**Igsf21 – Immunoglobulin superfamily member 21 in Mus musculus [Q7TNR6]**

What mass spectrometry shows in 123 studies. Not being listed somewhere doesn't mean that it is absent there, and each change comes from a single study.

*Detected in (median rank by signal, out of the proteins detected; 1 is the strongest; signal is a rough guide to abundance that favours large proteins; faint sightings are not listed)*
• cerebrospinal fluid: #810 of 1900 (3 studies, 620 to 960)
• cerebellum: #1700 of 6000 (7 studies, 810 to 4000)
• cerebral cortex: #1800 of 5600 (12 studies, middle half 1300 to 2300)
• cortex: #1600 of 4200 (1 study)
• thalamus: #2400 of 8800 (1 study)
• hippocampal neurons: #2400 of 7300 (2 studies, 2100 to 2700)
• prefrontal cortex: #2200 of 5600 (4 studies, 1800 to 2900)
• olfactory bulb: #2200 of 5200 (2 studies, 1100 to 3300)
• brain: #2400 of 5800 (33 studies, middle half 1600 to 2900)
• hypothalamus: #2500 of 6300 (5 studies, 1200 to 3000)
• mixed forebrain culture: #1900 of 3300 (1 study)
• frontal cortex: #2500 of 5400 (2 studies, 1900 to 3100)
• hippocampus: #2400 of 5000 (25 studies, middle half 2000 to 3000)
• cortical neurons: #2700 of 6000 (5 studies, 2200 to 4300)
• striatum: #2800 of 5700 (7 studies, 1200 to 3300)
• retina: #2600 of 4500 (9 studies, middle half 1800 to 2900)
• neural retina: #3500 of 6200 (2 studies, 3300 to 3600)
• nucleus accumbens: #3300 of 5400 (1 study)
• brainstem: #3200 of 5000 (2 studies, 2100 to 4300)
• neuroblastoma tumor: #4200 of 8200 (2 studies)
• spinal cord: #3400 of 5100 (2 studies, 2200 to 4700)
• primary neurons: #4900 of 9200 (1 study)
• liver: #6900 of 11000 (1 study)
• kidney: #7100 of 11000 (1 study)

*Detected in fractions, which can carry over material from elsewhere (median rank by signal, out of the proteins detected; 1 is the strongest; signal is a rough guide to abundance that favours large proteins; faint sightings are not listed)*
• brain, membranes: #1000 of 4600 (1 study)
• cerebral cortex, synaptoneurosomes: #1700 of 8600 (1 study)
• hippocampus, synaptosomes: #1400 of 5000 (1 study)
• cerebral cortex, synaptosomes: #1600 of 6400 (2 studies, 1300 to 1900)

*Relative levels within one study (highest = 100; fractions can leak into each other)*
• brain 100, liver 17, kidney 16

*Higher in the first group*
• E15.5 vs E14, in neocortex lysate of CD-1 mice: 3.3x (n=3)
• P0 vs E17, in neocortex lysate of CD-1 mice: 2.4x (n=3)

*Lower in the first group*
• cyclopiazonic acid (36 h) vs untreated, in cranial motor neurons induced from mouse embryonic stem cells: 1.4x (n=2)

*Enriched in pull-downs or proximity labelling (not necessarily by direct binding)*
• light irradiation (100 mA) vs no light, in biotin-labeled proteins enriched from mouse cerebellum after in vivo photo-proximity labeling with GRID2 nanobody Nb381-DBF and labeling reagent 1: 3.8x (n=2)
• light irradiation (50 mA) vs no light, in biotin-labeled proteins enriched from mouse cerebellum after in vivo photo-proximity labeling with GRID2 nanobody Nb381-DBF and labeling reagent 1: 2.4x (n=2)
• light irradiation (50 mA) vs 0 mA, in biotin-labeled proteins enriched from mouse cerebellum after in vivo photo-proximity labeling with GRID2 nanobody Nb381-DBF and labeling reagent 2: quantified only in light 50 mA (n=2)
• light irradiation (100 mA) vs no light, in biotin-labeled proteins enriched from mouse cerebellum after in vivo photo-proximity labeling with GRID2 nanobody Nb381-DBF and labeling reagent 3 (Hyd-PEG4-dBt): 7.3x (n=2); this study has 2 more such comparisons

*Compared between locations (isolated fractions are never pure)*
• brain capillary fraction vs whole brain lysate, in Mus musculus: 5.4x lower (n=4)
• cerebellum vs frontal cortex, in Mus musculus: 1.8x lower (n=8)
• hippocampus vs cerebral cortex, in Mus musculus: 3.8x lower (n=16)
• kidney vs brain, in Mus musculus: 6.4x lower (n=2)
• liver vs brain, in Mus musculus: 5.9x lower (n=2)

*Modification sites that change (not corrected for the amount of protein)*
• S230 phosphorylation (Q7TNR6): TrkC D240A;D242A knock-in vs wild type, in cortex of 4-6 week-old mice: 1.3x lower (n=4)
• T251 O-GalNAc glycosylation (Q7TNR6): Galnt3 knockout vs wild type, in submandibular gland of six-month-old female mice: 1.3x higher (n=2)